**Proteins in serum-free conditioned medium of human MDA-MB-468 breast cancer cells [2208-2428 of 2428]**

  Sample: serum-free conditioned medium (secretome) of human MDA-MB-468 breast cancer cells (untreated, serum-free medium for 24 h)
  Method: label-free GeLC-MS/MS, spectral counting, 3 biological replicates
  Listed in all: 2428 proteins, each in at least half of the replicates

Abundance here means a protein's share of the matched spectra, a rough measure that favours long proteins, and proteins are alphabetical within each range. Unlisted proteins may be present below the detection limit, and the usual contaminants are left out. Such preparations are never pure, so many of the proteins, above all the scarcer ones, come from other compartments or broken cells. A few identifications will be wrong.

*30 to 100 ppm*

| Symbol | Name | Known location |
| --- | --- | --- |
| ACAT1 | Acetyl-CoA acetyltransferase, mitochondrial | mitochondrion |
| ADISSP | Adipose-secreted signaling protein | secreted |
| AGA | N(4)-(beta-N-acetylglucosaminyl)-L-asparaginase | lysosome |
| AP1G2 | AP-1 complex subunit gamma-like 2 | Golgi and cytoplasmic vesicle membrane |
| ARIH2 | E3 ubiquitin-protein ligase ARIH2 | nucleus and cytoplasm |
| B4GALT4 | Beta-1,4-galactosyltransferase 4 | Golgi and secreted |
| BAG1 | BAG family molecular chaperone regulator 1 | nucleus and cytoplasm |
| CAMK2D | Calcium/calmodulin-dependent protein kinase type II subunit delta | cell membrane and sarcolemma |
| CHAC2 | Glutathione-specific gamma-glutamylcyclotransferase 2 | cytoplasm and cytosol |
| CIB1 | Calcium and integrin-binding protein 1 | membrane and cell membrane |
| DHX36 | ATP-dependent DNA/RNA helicase DHX36 | nucleus and cytoplasm |
| ESYT2 | Extended synaptotagmin-2 | cell membrane and endoplasmic reticulum |
| EXOSC1 | Exosome complex component CSL4 | nucleus and nucleolus |
| FAHD2A/FAHD2B | Oxaloacetate tautomerase FAHD2A, mitochondrial | mitochondrion |
| FBXO22 | F-box only protein 22 | cytoplasm and nucleus |
| GET4 | Golgi to ER traffic protein 4 homolog | cytoplasm and cytosol |
| GLRX5 | Glutaredoxin-related protein 5, mitochondrial | mitochondrion |
| GNG12 | Guanine nucleotide-binding protein G(I)/G(S)/G(O) subunit gamma-12 | cell membrane |
| GPAA1 | GPI-anchor transamidase component GPAA1 | endoplasmic reticulum |
| H1-4 | Histone H1.4 | nucleus and chromosome |
| HDHD2 | Haloacid dehalogenase-like hydrolase domain-containing protein 2 |  |
| HIKESHI | Protein Hikeshi | cytoplasm and cytosol |
| IAH1 | Isoamyl acetate-hydrolyzing esterase 1 homolog |  |
| IDH3G | Isocitrate dehydrogenase [NAD] subunit gamma, mitochondrial | mitochondrion |
| KYAT1 | Kynurenine--oxoglutarate transaminase 1 | cytoplasm and cytosol |
| LCMT1 | Leucine carboxyl methyltransferase 1 |  |
| MYADM | Myeloid-associated differentiation marker | membrane |
| MYCBP | c-Myc-binding protein | cytoplasm and nucleus |
| MYO5C | Unconventional myosin-Vc |  |
| NACC1/NACC2 | Nucleus accumbens-associated protein 1 | nucleus and cytoplasm |
| NLE1 | Notchless protein homolog 1 | nucleus and nucleolus |
| NPM3 | Nucleoplasmin-3 | nucleus and nucleolus |
| NUP133 | Nuclear pore complex protein Nup133 | nucleus and nuclear pore complex |
| OSTF1 | Osteoclast-stimulating factor 1 | cytoplasm |
| PAPSS2 | Bifunctional 3'-phosphoadenosine 5'-phosphosulfate synthase 2 |  |
| PDHA1/PDHA2 | Pyruvate dehydrogenase E1 component subunit alpha, somatic form, mitochondrial | mitochondrion |
| PHLDA3 | Pleckstrin homology-like domain family A member 3 | cytoplasm and membrane |
| POLR2A | DNA-directed RNA polymerase II subunit RPB1 | nucleus and cytoplasm |
| POLR2G | DNA-directed RNA polymerase II subunit RPB7 | nucleus |
| PPCDC | Phosphopantothenoylcysteine decarboxylase |  |
| PPM1B | Protein phosphatase 1B | cytoplasm and cytosol |
| PRKCI | Protein kinase C iota type | cytoplasm and membrane |
| PSMB10 | Proteasome subunit beta type-10 | cytoplasm and nucleus |
| PWP1 | Periodic tryptophan protein 1 homolog | nucleus and nucleolus |
| RABGAP1/RABGAP1L | Rab GTPase-activating protein 1 | cytoplasm and cytosol |
| RAD21/RAD21L1 | Double-strand-break repair protein rad21 homolog | nucleus and chromosome |
| RANBP2/RGPD1/RGPD2 | E3 SUMO-protein ligase RanBP2 | nucleus and nuclear pore complex |
| RMDN3 | Regulator of microtubule dynamics protein 3 | mitochondrion and cytoplasm |
| RPL9 | Large ribosomal subunit protein uL6 | cytoplasm |
| RRAS2 | Ras-related protein R-Ras2 | cell membrane and Golgi |
| SQSTM1 | Sequestosome-1 | cytoplasmic vesicle and autophagosome |
| THSD4 | Thrombospondin type-1 domain-containing protein 4 | secreted and extracellular space |
| THYN1 | Thymocyte nuclear protein 1 | nucleus |
| TMBIM1 | Protein lifeguard 3 | membrane and lysosome |
| TTC9C | Tetratricopeptide repeat protein 9C |  |
| UBE2T | Ubiquitin-conjugating enzyme E2 T | nucleus |
| ULBP3/ULBP1 | UL16-binding protein 3 | cell membrane |
| VAMP8 | Vesicle-associated membrane protein 8 | lysosome and early endosome membrane |

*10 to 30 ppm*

| Gene | Name | Known location |
| --- | --- | --- |
| ABHD11 | sn-1-specific diacylglycerol lipase ABHD11 | mitochondrion |
| ACVR1 | Activin receptor type-1 | membrane |
| ADGRE5/ADGRE2 | Adhesion G protein-coupled receptor E5 | cell membrane and secreted |
| ANKMY2 | Ankyrin repeat and MYND domain-containing protein 2 | cell projection and cilium |
| ANO6 | Anoctamin-6 | cell membrane |
| APOBEC3B/APOBEC3D/APOBEC3A | DNA dC->dU-editing enzyme APOBEC-3B | nucleus |
| AQR | RNA helicase aquarius | nucleus and nucleoplasm |
| ARFGEF2 | Brefeldin A-inhibited guanine nucleotide-exchange protein 2 | cytoplasm and membrane |
| ARHGEF2/RGPD1/RGPD2/… | Rho guanine nucleotide exchange factor 2 | cytoplasm and cytoskeleton |
| ARIH1 | E3 ubiquitin-protein ligase ARIH1 | cytoplasm and nucleus |
| ARL3 | ADP-ribosylation factor-like protein 3 | Golgi and cytoplasm |
| ASF1B | Histone chaperone ASF1B | nucleus and cytoplasm |
| ATE1 | Arginyl-tRNA--protein transferase 1 | nucleus and cytoplasm |
| ATL3 | Atlastin-3 | endoplasmic reticulum |
| ATP6V1G1/ATP6V1G2 | V-type proton ATPase subunit G 1 | apical cell membrane |
| BCAP31 | B-cell receptor-associated protein 31 | endoplasmic reticulum |
| BCAS2 | Pre-mRNA-splicing factor SPF27 | nucleus and nucleolus |
| BID | BH3-interacting domain death agonist | cytoplasm and mitochondrion |
| BLOC1S1 | Biogenesis of lysosome-related organelles complex 1 subunit 1 | mitochondrion and cytoplasm |
| BUD31 | Protein BUD31 homolog | nucleus |
| CALCOCO2 | Calcium-binding and coiled-coil domain-containing protein 2 | cytoplasm and perinuclear region |
| CASP7 | Caspase-7 | cytoplasm and cytosol |
| CBX1 | Chromobox protein homolog 1 | nucleus |
| CCDC86 | Coiled-coil domain-containing protein 86 | nucleus and chromosome |
| CDYL/CDY2A | Chromodomain Y-like protein | nucleus and chromosome |
| CENPB | Major centromere autoantigen B | nucleus and chromosome |
| CHLSN | Protein cholesin | secreted |
| CIAO1 | Probable cytosolic iron-sulfur protein assembly protein CIAO1 | cytoplasm |
| CLASP2 | CLIP-associating protein 2 | cytoplasm and cytoskeleton |
| CNOT3 | CCR4-NOT transcription complex subunit 3 | cytoplasm and nucleus |
| COL6A3 | Collagen alpha-3(VI) chain | secreted and extracellular space |
| COMMD4 | COMM domain-containing protein 4 | cytoplasm and nucleus |
| CST1 | Cystatin-SN | secreted |
| CSTF2T | Cleavage stimulation factor subunit 2 tau variant | nucleus |
| CTPS2 | CTP synthase 2 |  |
| DCTN5 | Dynactin subunit 5 | cytoplasm and cytoskeleton |
| DENND6A | Protein DENND6A | recycling endosome and cytoplasm |
| DLG5 | Disks large homolog 5 | cell junction and cell membrane |
| DNAJC10 | DnaJ homolog subfamily C member 10 | endoplasmic reticulum |
| DYNC2H1 | Cytoplasmic dynein 2 heavy chain 1 | cytoplasm and cytoskeleton |
| EIF2B5 | Translation initiation factor eIF2B subunit epsilon | cytoplasm and cytosol |
| ETHE1 | Persulfide dioxygenase ETHE1, mitochondrial | cytoplasm and nucleus |
| EVPL | Envoplakin | cell junction and desmosome |
| EXOC4 | Exocyst complex component 4 | midbody and midbody ring |
| FBLL1 | RNA 2'-O-methyltransferase FBLL1 | nucleus and nucleolus |
| FBXL18 | F-box/LRR-repeat protein 18 |  |
| FGFBP3 | Fibroblast growth factor-binding protein 3 | secreted |
| GBP2 | Guanylate-binding protein 2 | cytoplasmic vesicle membrane and Golgi |
| GCSH | Glycine cleavage system H protein, mitochondrial | mitochondrion |
| GLCE | D-glucuronyl C5-epimerase | Golgi |
| GLRX | Glutaredoxin-1 | cytoplasm |
| GOLIM4 | Golgi integral membrane protein 4 | Golgi and endosome membrane |
| GPHN | Gephyrin | postsynaptic cell membrane and cell membrane |
| GPRIN1 | G protein-regulated inducer of neurite outgrowth 1 | cell membrane and cell projection |
| GTF2A2/ANKRD11 | Transcription initiation factor IIA subunit 2 | nucleus |
| HRAS | GTPase HRas | cell membrane and Golgi |
| HSD17B4 | Peroxisomal multifunctional enzyme type 2 | peroxisome |
| IARS2 | Isoleucine--tRNA ligase, mitochondrial | mitochondrion |
| IGBP1 | Immunoglobulin-binding protein 1 | cytoplasm |
| IGFBP1 | Insulin-like growth factor-binding protein 1 | secreted |
| INPP5F | Phosphatidylinositide phosphatase SAC2 | membrane and clathrin-coated pit |
| ITPA | Inosine triphosphate pyrophosphatase | cytoplasm |
| KIFC1 | Kinesin-like protein KIFC1 | nucleus and cytoplasm |
| KMT2B | Histone-lysine N-methyltransferase 2B | nucleus |
| KNTC1 | Kinetochore-associated protein 1 | cytoplasm and nucleus |
| LHPP | Phospholysine phosphohistidine inorganic pyrophosphate phosphatase | cytoplasm and nucleus |
| LIG1 | DNA ligase 1 | nucleus |
| LSM12 | Protein LSM12 | cytoplasm |
| LYNX1 | Ly-6/neurotoxin-like protein 1 | cell membrane and cell projection |
| M6PR | Cation-dependent mannose-6-phosphate receptor | lysosome |
| MAGI3 | Membrane-associated guanylate kinase, WW and PDZ domain-containing protein 3 | cell membrane and cell junction |
| MAN1A2 | Mannosyl-oligosaccharide 1,2-alpha-mannosidase IB | Golgi |
| MAP2K1 | Dual specificity mitogen-activated protein kinase kinase 1 | cytoplasm and cytoskeleton |
| MDC1 | Mediator of DNA damage checkpoint protein 1 | nucleus and chromosome |
| MEGF6 | Multiple epidermal growth factor-like domains protein 6 | secreted |
| MGAT2 | Alpha-1,6-mannosyl-glycoprotein 2-beta-N-acetylglucosaminyltransferase | Golgi |
| MLEC | Malectin | endoplasmic reticulum |
| MOB4 | MOB-like protein phocein | cytoplasm and perinuclear region |
| MPI | Mannose-6-phosphate isomerase | cytoplasm |
| MPRIP | Myosin phosphatase Rho-interacting protein | cytoplasm and cytoskeleton |
| MRPS15 | Small ribosomal subunit protein uS15m | mitochondrion |
| MSH6 | DNA mismatch repair protein Msh6 | nucleus and chromosome |
| MYL1/MYL3 | Myosin light chain 1/3, skeletal muscle isoform |  |
| NANP | N-acylneuraminate-9-phosphatase |  |
| NCBP2 | Nuclear cap-binding protein subunit 2 | nucleus and cytoplasm |
| NEMF | Ribosome quality control complex subunit NEMF | cytoplasm and cytosol |
| NLRP2/NLRP7 | NACHT, LRR and PYD domains-containing protein 2 | cytoplasm |
| NPTN | Neuroplastin | cell membrane and postsynaptic density |
| NUBP1/ADGB | Cytosolic Fe-S cluster assembly factor NUBP1 | cytoplasm and nucleus |
| NUDT3 | Diphosphoinositol polyphosphate phosphohydrolase 1 | cytoplasm and nucleus |
| NUDT4 | Diphosphoinositol polyphosphate phosphohydrolase 2 | cytoplasm |
| NUP153 | Nuclear pore complex protein Nup153 | nucleus and nuclear pore complex |
| NUP214 | Nuclear pore complex protein Nup214 | nucleus and nuclear pore complex |
| OGA | Protein O-GlcNAcase | nucleus and cytoplasm |
| PDE6D | Retinal rod rhodopsin-sensitive cGMP 3',5'-cyclic phosphodiesterase subunit delta | cytoplasm and cytosol |
| PDIA5 | Protein disulfide-isomerase A5 | endoplasmic reticulum |
| PFDN4 | Prefoldin subunit 4 | nucleus and cytoplasm |
| PHIP | PH-interacting protein | nucleus |
| PLEKHA6 | Pleckstrin homology domain-containing family A member 6 |  |
| POLD3 | DNA polymerase delta subunit 3 | cytoplasm and nucleus |
| POLE3 | DNA polymerase epsilon subunit 3 | nucleus |
| PPA2 | Inorganic pyrophosphatase 2, mitochondrial | mitochondrion |
| PPP2R5E/PPP2R5B | Serine/threonine-protein phosphatase 2A 56 kDa regulatory subunit epsilon isoform | cytoplasm |
| PRKAG1 | 5'-AMP-activated protein kinase subunit gamma-1 |  |
| PRPF38B | Pre-mRNA-splicing factor 38B | nucleus |
| PRPF6 | Pre-mRNA-processing factor 6 | nucleus and nucleoplasm |
| PTPRA | Receptor-type tyrosine-protein phosphatase alpha | cell membrane and cell junction |
| PTS | 6-pyruvoyl tetrahydrobiopterin synthase |  |
| RABEP1 | Rab GTPase-binding effector protein 1 | cytoplasm and early endosome |
| RALGAPA2 | Ral GTPase-activating protein subunit alpha-2 | cytoplasm |
| RANBP3 | Ran-binding protein 3 | cytoplasm and nucleus |
| RBKS | Ribokinase | cytoplasm and nucleus |
| RBM28 | RNA-binding protein 28 | nucleus and nucleolus |
| RBPJ/RBPJL | Recombining binding protein suppressor of hairless | nucleus and cytoplasm |
| RHEB | GTP-binding protein Rheb | endomembrane system and lysosome |
| RMND5A | E3 ubiquitin-protein transferase RMND5A | nucleus and nucleoplasm |
| RPS10/RPS10P5 | Small ribosomal subunit protein eS10 | cytoplasm and nucleus |
| RRP9 | U3 small nucleolar RNA-interacting protein 2 | nucleus and nucleolus |
| RSL1D1 | Ribosomal L1 domain-containing protein 1 | nucleus and nucleolus |
| SAP18 | Histone deacetylase complex subunit SAP18 | nucleus and cytoplasm |
| SDCBP2 | Syntenin-2 | cytoplasm and nucleus |
| SEC23IP | SEC23-interacting protein | cytoplasmic vesicle and copii-coated vesicle membrane |
| SERPINB5 | Serpin B5 | secreted and extracellular space |
| SH3BGRL | Adapter SH3BGRL | cytoplasm and cytosol |
| SH3BP1 | SH3 domain-binding protein 1 | cell projection and cell junction |
| SHISA5 | Protein shisa-5 | endoplasmic reticulum and nucleus |
| SLC20A2 | Sodium-dependent phosphate transporter 2 | cell membrane and apical cell membrane |
| SLC4A2/SLC4A3 | Anion exchange protein 2 | apical cell membrane and basolateral cell membrane |
| SLC7A1/SLC7A2 | High affinity cationic amino acid transporter 1 | cell membrane |
| SLFN11 | Schlafen family member 11 | nucleus and chromosome |
| SLIRP | SRA stem-loop-interacting RNA-binding protein, mitochondrial | mitochondrion and nucleus |
| SMARCA4 | SWI/SNF-related matrix-associated actin-dependent regulator of chromatin subfamily A member 4 | nucleus |
| SMARCB1 | SWI/SNF-related matrix-associated actin-dependent regulator of chromatin subfamily B member 1 | nucleus |
| SMYD5 | Protein-lysine N-trimethyltransferase SMYD5 | cytoplasm |
| SNX6 | Sorting nexin-6 | early endosome and early endosome membrane |
| SRA1 | Steroid receptor RNA activator 1 | nucleus and cytoplasm |
| SRPX2 | Sushi repeat-containing protein SRPX2 | secreted and cytoplasm |
| SRSF4 | Serine/arginine-rich splicing factor 4 | nucleus |
| STUB1 | E3 ubiquitin-protein ligase CHIP | cytoplasm and nucleus |
| SULT1A4/SULT1A3 | Sulfotransferase 1A4 | cytoplasm |
| TBCC | Tubulin-specific chaperone C | cytoplasm |
| TDRD15 | Tudor domain-containing protein 15 |  |
| TIMM8B | Mitochondrial import inner membrane translocase subunit Tim8 B | mitochondrion |
| TMED10 | Transmembrane emp24 domain-containing protein 10 | endoplasmic reticulum and Golgi |
| TMPRSS13 | Transmembrane protease serine 13 | cell membrane and secreted |
| TOR3A | Torsin-3A | cytoplasm and endoplasmic reticulum |
| TRIM33 | E3 ubiquitin-protein ligase TRIM33 | nucleus |
| TRRAP | Transformation/transcription domain-associated protein | nucleus |
| TTC1 | Tetratricopeptide repeat protein 1 |  |
| TTC9 | Tetratricopeptide repeat protein 9A |  |
| TXNDC15 | Thioredoxin domain-containing protein 15 | cell projection and cilium membrane |
| UBA5 | Ubiquitin-like modifier-activating enzyme 5 | cytoplasm and nucleus |
| UBE2G1 | Ubiquitin-conjugating enzyme E2 G1 |  |
| UBE2Q1/UBE2Q2 | Ubiquitin-conjugating enzyme E2 Q1 | nucleus and cell projection |
| UFSP2 | Ufm1-specific protease 2 | endoplasmic reticulum and cytoplasm |
| UTP25 | U3 small nucleolar RNA-associated protein 25 homolog | nucleus and nucleolus |
| VAC14 | Protein VAC14 homolog | endosome membrane and microsome membrane |
| VPS13A | Intermembrane lipid transfer protein VPS13A | mitochondrion and endoplasmic reticulum |
| WDR13 | WD repeat-containing protein 13 | nucleus |
| WDR82 | WD repeat-containing protein 82 | nucleus and chromosome |
| YLPM1 | YLP motif-containing protein 1 | nucleus |
| ZDHHC5 | Palmitoyltransferase ZDHHC5 | cell membrane and synapse |
| ZW10 | Centromere/kinetochore protein zw10 homolog | cytoplasm and endoplasmic reticulum |